## Saccharomyces cerevisiae DNA-binding protein RAP1 (RAP1) [P11938]

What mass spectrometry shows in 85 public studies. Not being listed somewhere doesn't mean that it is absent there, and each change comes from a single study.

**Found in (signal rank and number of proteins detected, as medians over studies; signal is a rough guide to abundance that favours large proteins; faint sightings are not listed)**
- colonies	no. 880 of 2500 (1 study)
- cultured cells	no. 1000 of 3200 (74 studies, middle half 870 to 1300)
- meiotic cells	no. 1100 of 2600 (1 study)

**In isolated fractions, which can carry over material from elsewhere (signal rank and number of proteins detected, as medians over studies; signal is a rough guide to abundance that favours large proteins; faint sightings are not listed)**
- cultured cells, chromatin	no. 210 of 4300 (2 studies, 65 to 360)
- cultured cells, nucleus	no. 460 of 3400 (2 studies, 330 to 590)
- cultured cells, mitochondria	no. 810 of 3500 (2 studies, 590 to 1000)
- cultured cells, soluble fraction	no. 710 of 2700 (2 studies, 700 to 730)

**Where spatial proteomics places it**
- nucleus	yeast cells

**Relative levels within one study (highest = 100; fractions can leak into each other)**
- fractions of cultured cells: whole 100, crude membranes 45, ER membranes, Rtn1 immunoisolation 37, carbonate-washed membranes 15
- fractions of cultured cells: 50 kDa filter retentate 100, 100 kDa filter retentate 75, 30 kDa filter retentate 44

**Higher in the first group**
- Saccharomyces cerevisiae cells | 42 °C for 60 min vs 25 °C, Hsf1-depleted Msn2/4-deleted cells | 2.1× (n=3)

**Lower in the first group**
- wild-type Saccharomyces cerevisiae cells grown in SCD medium | tunicamycin (4 h) vs untreated | 1.6× (n=4)
- soluble fraction of Saccharomyces cerevisiae cultures | 46 °C for 10 min vs 25 °C | 2.1× (n=3)
- soluble fraction of Saccharomyces cerevisiae cultures | 46 °C for 30 min vs 25 °C | 2.8× (n=3)
- chromatin fraction of alpha-factor G1-arrested Saccharomyces cerevisiae cells | Zeocin vs untreated, in wild-type cells | 2.5× (n=3)

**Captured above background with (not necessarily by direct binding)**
- pull-downs with DNA baits from soluble protein extracts of wild-type Saccharomyces cerevisiae cells | telomeric DNA bait vs control DNA bait pull-down | 41× (n=4)
- pull-downs with DNA baits from soluble protein extracts of telomerase-negative (tlc1) Saccharomyces cerevisiae cells at senescence | telomeric DNA bait vs control DNA bait pull-down | 140× (n=4)
- pull-downs with DNA baits from soluble protein extracts of telomerase-negative (tlc1) Saccharomyces cerevisiae cells at senescence, incubated with RNase H and RNase A | telomeric DNA bait vs control DNA bait pull-down, both with RNase H and RNase A | 74× (n=3)

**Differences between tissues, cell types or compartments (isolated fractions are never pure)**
- high-speed sedimentation fractions of cross-linked lysate of Saccharomyces cerevisiae cells expressing Myc-tagged Tpk3 | pellet vs supernatant fraction, unstressed | 2.9× higher (n=3)
- Saccharomyces cerevisiae cells expressing Elo3 bait grown in SCD complete medium | Elo3-isolated ER membranes vs whole cell lysate | 4× lower (n=3)
- Saccharomyces cerevisiae cells expressing Rtn1 bait grown in SCD complete medium | Rtn1-isolated ER membranes vs whole cell lysate | 4.5× lower (n=3)

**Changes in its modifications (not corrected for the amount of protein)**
- S219 phosphorylation (P11938): Saccharomyces cerevisiae wild-type cells grown in synthetic dextrose complete medium | nitrogen starvation vs exponential growth, wild type | 2.6× lower (n=6)
- S342 phosphorylation (P11938): Saccharomyces cerevisiae wild-type cells grown in synthetic dextrose complete medium | nitrogen starvation vs exponential growth, wild type | 2.3× lower (n=6)
- S731 phosphorylation (P11938): Saccharomyces cerevisiae wild-type cells grown in synthetic dextrose complete medium | nitrogen starvation vs exponential growth, wild type | 1.8× higher (n=6)
- T486 phosphorylation (P11938): Saccharomyces cerevisiae BY4741 cells | starvation vs exponential growth | 3× higher (n=2)